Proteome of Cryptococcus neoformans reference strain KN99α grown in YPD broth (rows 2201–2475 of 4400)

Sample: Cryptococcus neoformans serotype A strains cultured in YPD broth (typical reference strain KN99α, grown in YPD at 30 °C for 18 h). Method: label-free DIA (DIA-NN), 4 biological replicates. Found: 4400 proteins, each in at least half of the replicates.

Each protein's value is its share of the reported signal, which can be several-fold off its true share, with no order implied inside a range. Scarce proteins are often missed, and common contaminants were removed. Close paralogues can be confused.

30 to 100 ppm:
- ANXC1, Annexin C1
- ATM1, Iron-sulfur clusters transporter ATM1, mitochondrial
- CIA1, Probable cytosolic iron-sulfur protein assembly protein 1
- CNAG_00052, Uncharacterized protein
- CNAG_00054, DUF1264-domain-containing protein
- CNAG_00081, Pre-mRNA-processing factor 6
- CNAG_00085, Anti-silencing function protein 1
- CNAG_00099, DNA replication licensing factor MCM3
- CNAG_00118, Uncharacterized protein
- CNAG_00145, Actin-2
- CNAG_00151, Transcription elongation regulator 1
- CNAG_00243, Uncharacterized protein
- CNAG_00266, Phosphoribulokinase/uridine kinase domain-containing protein
- CNAG_00289, N-acetyltransferase domain-containing protein
- CNAG_00309, Membrane protein
- CNAG_00332, Zn(2)-C6 fungal-type domain-containing protein
- CNAG_00377, DNA topoisomerase 2
- CNAG_00434, Arginine N-methyltransferase 2
- CNAG_00519, Lathosterol oxidase
- CNAG_00561, Histone acetyltransferase type B catalytic subunit
- CNAG_00562, BTB domain-containing protein
- CNAG_00569, GTP cyclohydrolase II
- CNAG_00585, Uncharacterized protein
- CNAG_00632, PRA1 family protein
- CNAG_00662, Carboxymethylenebutenolidase
- CNAG_00671, Cytoplasmic protein
- CNAG_00689, Chitobiosyldiphosphodolichol beta-mannosyltransferase
- CNAG_00690, protein-histidine N-methyltransferase
- CNAG_00719, Ribosome biogenesis ATPase
- CNAG_00727, Mitochondrial protein with role in iron accumulation
- CNAG_00770, DNA mismatch repair protein MSH2
- CNAG_00802, Calcineurin-binding protein
- CNAG_00836, 2-hydroxyacid dehydrogenase
- CNAG_00914, Glucosidase
- CNAG_00933, 2',3'-cyclic-nucleotide 3'-phosphodiesterase
- CNAG_00934, Allantoinase
- CNAG_00940, Exosome complex exonuclease DIS3/RRP44
- CNAG_01099, Cleavage and polyadenylation specificity factor subunit 2
- CNAG_01107, 1-acyl-sn-glycerol-3-phosphate acyltransferase
- CNAG_01119, POT family proton-dependent oligopeptide transporter
- CNAG_01125, Uncharacterized protein
- CNAG_01134, Retinoic acid induced 16-like protein-domain-containing protein
- CNAG_01142, Endoplasmic reticulum protein
- CNAG_01175, Protein transport protein GOT1
- CNAG_01195, Cation-transporting ATPase
- CNAG_01215, Cytochrome b mRNA-processing protein 4
- CNAG_01231, Agmatinase
- CNAG_01278, Phospholipid-transporting ATPase
- CNAG_01308, Protein NRD1
- CNAG_01316, Replication factor A2
- CNAG_01372, Uncharacterized protein
- CNAG_01379, Uncharacterized protein
- CNAG_01405, Uncharacterized protein
- CNAG_01415, Cytoplasmic protein
- CNAG_01438, Transcription factor
- CNAG_01520, type I protein arginine methyltransferase
- CNAG_01528, Serine hydrolase domain-containing protein
- CNAG_01554, Sorting nexin-4
- CNAG_01576, mRNA stability protein
- CNAG_01614, U4/U6.U5 tri-snRNP-associated protein 2
- CNAG_01615, Aldo-keto reductase
- CNAG_01638, Mitotic spindle assembly checkpoint protein MAD2
- CNAG_01728, SH3 domain-containing protein
- CNAG_01749, S1-like domain-containing protein
- CNAG_01788, tRNA(His) guanylyltransferase
- CNAG_01798, Phosphatase activator
- CNAG_01839, Peptidyl-prolyl cis-trans isomerase
- CNAG_01874, Glutathione S-transferase
- CNAG_01889, Glutathione S-transferase
- CNAG_01997, Prephenate dehydrogenase
- CNAG_02021, N-terminal acetyltransferase A complex catalytic subunit Ard1
- CNAG_02029, Wiskott-Aldrich syndrome protein
- CNAG_02043, VOC domain-containing protein
- CNAG_02203, Karyopherin/importin that interacts with the nuclear pore complex
- CNAG_02265, Exportin-T
- CNAG_02270, Homoserine O-acetyltransferase
- CNAG_02290, Parafibromin
- CNAG_02306, Molybdopterin binding domain-containing protein
- CNAG_02348, NADH dehydrogenase [ubiquinone] 1 alpha subcomplex assembly factor 3
- CNAG_02395, Ubiquitin carboxyl-terminal hydrolase 9/13
- CNAG_02469, Cytoplasmic protein
- CNAG_02472, Transmembrane 9 superfamily member
- CNAG_02502, ATP-dependent RNA helicase DBP3
- CNAG_02536, Transcription initiation factor TFIID subunit 6
- CNAG_02564, tRNA-splicing endonuclease subunit Sen54
- CNAG_02672, 60S ribosomal export protein NMD3
- CNAG_02700, C2H2-type domain-containing protein
- CNAG_02768, CENP-V/GFA domain-containing protein
- CNAG_02969, Thioesterase
- CNAG_02982, U3 small nucleolar RNA-associated protein 13
- CNAG_02989, PX domain-containing protein
- CNAG_03016, Chaperone regulator
- CNAG_03045, Uncharacterized protein
- CNAG_03046, Small RNA 2'-O-methyltransferase
- CNAG_03048, gluconokinase
- CNAG_03130, Rho family protein
- CNAG_03264, Cyclin-D1-binding protein 1-like N-terminal domain-containing protein
- CNAG_03305, Calcium binding protein 39
- CNAG_03309, Pre-mRNA-splicing factor CWC21
- CNAG_03333, Cytoplasmic protein
- CNAG_03341, DNA replication licensing factor MCM2
- CNAG_03343, Translin
- CNAG_03359, Cytochrome c oxidase subunit 9, mitochondrial
- CNAG_03396, NAD(+) diphosphatase
- CNAG_03523, Mitochondrial glycine transporter
- CNAG_03557, Transcription initiation factor IIA subunit 2
- CNAG_03582, pH-response regulator protein palA/RIM20
- CNAG_03599, L-fuconate dehydratase
- CNAG_03661, Sedlin
- CNAG_03672, Trafficking protein particle complex subunit
- CNAG_03689, Zf-C3HC4 type zinc finger protein
- CNAG_03702, Tubulin-folding cofactor B
- CNAG_03805, Vacuolar calcium ion transporter
- CNAG_03829, L-carnitine dehydratase/bile acid-inducible protein F
- CNAG_03832, Alpha 1,2-mannosyltransferase
- CNAG_03887, Uncharacterized protein
- CNAG_03888, RRM domain-containing protein
- CNAG_03897, Protein BCP1
- CNAG_03940, Elongator complex protein 2
- CNAG_03953, Threonylcarbamoyl-AMP synthase
- CNAG_03956, Replication factor C subunit 3/5
- CNAG_03994, Leucine carboxyl methyltransferase 1
- CNAG_04098, ATP-binding cassette, subfamily G (WHITE), member 2, PDR
- CNAG_04111, Lectin, mannose-binding 2
- CNAG_04121, EKC/KEOPS complex subunit GON7
- CNAG_04152, Protein phosphatase methylesterase 1
- CNAG_04191, SCYL protein kinase
- CNAG_04222, Protein SDA1
- CNAG_04244, Major facilitator superfamily (MFS) profile domain-containing protein
- CNAG_04291, Glycosyl-hydrolase
- CNAG_04314, NAD kinase
- CNAG_04319, Proteasome assembly chaperone 3
- CNAG_04320, Polysaccharide synthase Cps1p
- CNAG_04346, Dihydrodipicolinate synthase
- CNAG_04350, Glycerophosphoryl diester phosphodiesterase
- CNAG_04393, RNA helicase
- CNAG_04437, Nicotinamide riboside kinase
- CNAG_04449, Alpha-1,6-mannosyltransferase
- CNAG_04513, DNA-directed RNA polymerase subunit beta
- CNAG_04599, 3-methyl-2-oxobutanoate hydroxymethyltransferase
- CNAG_04622, Endoplasmic reticulum protein
- CNAG_04627, COP9 signalosome complex subunit 12
- CNAG_04670, Nucleoporin Nup54 alpha-helical domain-containing protein
- CNAG_04683, 54S ribosomal protein L27, mitochondrial
- CNAG_04728, DNA-directed RNA polymerase III subunit RPC8
- CNAG_04760, Cytoplasmic protein
- CNAG_04763, Dolichyl-phosphate-mannose--protein mannosyltransferase
- CNAG_04772, RRM domain-containing protein
- CNAG_04835, Dihydrodipicolinate synthase
- CNAG_04845, Mannose-P-dolichol utilization defect 1 protein homolog
- CNAG_04864, Iron regulator 1
- CNAG_04896, Tyrosine--tRNA ligase
- CNAG_04955, Oxidoreductase
- CNAG_05007, Translation initiation factor eIF2B subunit beta
- CNAG_05139, Solute carrier family 35 (UDP-sugar transporter), member A1/2/3
- CNAG_05194, Lipoyl synthase, mitochondrial
- CNAG_05202, SET domain-containing protein 6
- CNAG_05240, Signal recognition particle subunit SRP68
- CNAG_05353, Nuclear pore complex protein Nup133
- CNAG_05384, CDP-diacylglycerol-inositol 3-phosphatidyltransferase
- CNAG_05388, DNA-(apurinic or apyrimidinic site) lyase
- CNAG_05486, Importin N-terminal domain-containing protein
- CNAG_05597, Adenylate kinase isoenzyme 6 homolog
- CNAG_05598, Aminoglycoside phosphotransferase domain-containing protein
- CNAG_05619, TPR repeat-containing protein
- CNAG_05661, FACT complex subunit POB3
- CNAG_05663, Cell wall integrity protein scw1
- CNAG_05671, Oxidation resistance protein 1
- CNAG_05695, glucosamine-phosphate N-acetyltransferase
- CNAG_05700, Endoplasmic reticulum protein
- CNAG_05715, Charged multivesicular body protein 5
- CNAG_05787, Symplekin
- CNAG_05811, Ribosomal RNA-processing protein 42
- CNAG_05994, Multidrug transporter
- CNAG_06065, Inositol polyphosphate-5-phosphatase F
- CNAG_06127, Ribosome biogenesis protein NSA2 homolog
- CNAG_06145, Uncharacterized protein
- CNAG_06224, Nuclear movement protein nudC
- CNAG_06371, Guanine deaminase
- CNAG_06529, D-xylose 1-dehydrogenase (NADP(+), D-xylono-1,5-lactone-forming)
- CNAG_06543, Ethanolaminephosphotransferase
- CNAG_06548, ER membrane protein complex subunit 1
- CNAG_06642, Serine/threonine-protein kinase TOR
- CNAG_06659, Beta-hexosaminidase
- CNAG_06670, HIV Tat-specific factor 1
- CNAG_06685, U2-associated protein SR140
- CNAG_06686, FAM192A/Fyv6 N-terminal domain-containing protein
- CNAG_06725, DNA polymerase delta subunit 2
- CNAG_06829, Squalene monooxygenase
- CNAG_06839, Phosphatidyl-N-methylethanolamine N-methyltransferase
- CNAG_06997, tRNA-dihydrouridine(47) synthase
- CNAG_07020, GST C-terminal domain-containing protein
- CNAG_07323, Splicing factor Cactin
- CNAG_07372, 6-phosphofructo-2-kinase/fructose-2, 6-bisphosphatase
- CNAG_07411, [histone H3]-trimethyl-L-lysine(4) demethylase
- CNAG_07514, Sec7 domain-containing protein
- CNAG_07556, Uncharacterized protein
- CNAG_07580, CAMK protein kinase
- CNAG_07667, non-specific serine/threonine protein kinase
- CNAG_07694, Nicotinate (Nicotinamide) nucleotide adenylyltransferase
- CNAG_07735, U3 small nucleolar RNA-associated protein 25
- CNAG_07747, Acyl-coenzyme A oxidase
- CNAG_07769, HECT-type E3 ubiquitin transferase
- CNAG_07773, Uncharacterized protein
- CNAG_07814, Replication termination factor 2
- CNAG_07860, Peptidyl-prolyl cis-trans isomerase-like 2
- CNAG_07995, F-box domain-containing protein
- FKS1, 1,3-beta-glucan synthase component FKS1
- URE4, Urease accessory protein 4

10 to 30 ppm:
- CLP1, Polynucleotide 5'-hydroxyl-kinase GRC3
- CNAG_00064, COPII-coated vesicle protein
- CNAG_00184, Pre-mRNA cleavage complex 2 protein Pcf11
- CNAG_00368, Vacuolar-sorting protein 53 long isoform
- CNAG_00389, Mitochondrial protein
- CNAG_00794, Transmembrane protein
- CNAG_00853, Ribosomal RNA-processing protein 43
- CNAG_01150, Omega-6 fatty acid desaturase (Delta-12 desaturase)
- CNAG_01265, Charged multivesicular body protein 6
- CNAG_01351, 5'-deoxynucleotidase
- CNAG_01363, GPN-loop GTPase
- CNAG_01556, Cytoplasmic protein
- CNAG_01665, tRNA-splicing endonuclease subunit Sen34
- CNAG_01898, Protein MAK11
- CNAG_02126, DUF1748-domain-containing protein
- CNAG_02187, Protein YIP
- CNAG_02201, WH2 domain-containing protein
- CNAG_02211, Uncharacterized protein
- CNAG_02358, MRP family ATP-binding protein
- CNAG_02376, No apical meristem-associated C-terminal domain-containing protein
- CNAG_02471, Translation initiation factor 3 N-terminal domain-containing protein
- CNAG_02670, Bud emergence protein 1
- CNAG_02701, BAG domain-containing protein
- CNAG_03003, Chromatin structure-remodeling complex subunit SFH1
- CNAG_03235, THO complex subunit 1
- CNAG_03274, Solute carrier family 25 (Mitochondrial S-adenosylmethionine transporter), member 26
- CNAG_03342, tRNA (Guanine-N(7)-)-methyltransferase subunit TRM82
- CNAG_03356, DNA replication complex GINS protein SLD5
- CNAG_03367, Uridine kinase
- CNAG_03391, Sensitive to high expression protein 9, mitochondrial
- CNAG_03454, Protein CPL1-like domain-containing protein
- CNAG_03727, PH domain-containing protein
- CNAG_03818, Osomolarity two-component system, response regulator SSK1
- CNAG_03874, Oxidoreductase
- CNAG_03890, Histone-lysine N-methyltransferase SET5
- CNAG_04131, Antiviral helicase SKI2
- CNAG_04197, CMGC/DYRK/YAK protein kinase
- CNAG_04232, Uncharacterized protein
- CNAG_04313, NADPH2 dehydrogenase
- CNAG_04316, NAD kinase
- CNAG_04370, U3 small nucleolar RNA-associated protein 10
- CNAG_04408, Choline kinase
- CNAG_04450, Chromodomain-helicase-DNA-binding protein 1
- CNAG_04786, Histone deacetylation-related protein
- CNAG_05171, poly(A)-specific ribonuclease
- CNAG_05216, Aurora kinase
- CNAG_05307, Beta-catenin-like protein 1
- CNAG_05611, cysteine synthase
- CNAG_05665, Magnesium transporter
- CNAG_05975, ribonuclease Z
- CNAG_06007, U3 small nucleolar RNA-associated protein 23
- CNAG_06036, Aminotransferase class V domain-containing protein
- CNAG_06409, Uncharacterized protein
- CNAG_06444, Signal peptidase subunit 3
- CNAG_06664, Sorting nexin MVP1
- CNAG_06790, Uncharacterized protein
- CNAG_06834, Dolichyl-phosphate-mannose--protein mannosyltransferase
- CNAG_06882, Uncharacterized protein
- CNAG_07408, non-specific serine/threonine protein kinase
- CNAG_07488, DUF1682-domain-containing protein
- CNAG_07600, beta-glucosidase
- CNAG_07629, Endopolyphosphatase
- CNAG_07688, UAS domain-containing protein
- CNAG_07941, YTH domain-containing protein
- MAE102, NAD-dependent malic enzyme, mitochondrial
- NBP35, Cytosolic Fe-S cluster assembly factor NBP35